usg, USG-1 protein homolog in Pseudomonas aeruginosa [O87014]

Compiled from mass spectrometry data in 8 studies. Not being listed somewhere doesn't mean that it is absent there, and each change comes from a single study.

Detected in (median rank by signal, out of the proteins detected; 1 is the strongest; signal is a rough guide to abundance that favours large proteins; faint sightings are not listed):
  cultured cells  #1400 of 2800 (7 studies, 1200 to 2800)

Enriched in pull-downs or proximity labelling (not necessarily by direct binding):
  probe-labelled, biotin-enriched proteins from Pseudomonas aeruginosa PAO1 cells; heme probe IW02 vs DMSO: 3.4x (n=4)
  probe-labelled, biotin-enriched proteins from Pseudomonas aeruginosa PAO1 cells; heme probe IW28 vs DMSO: 3.3x (n=4)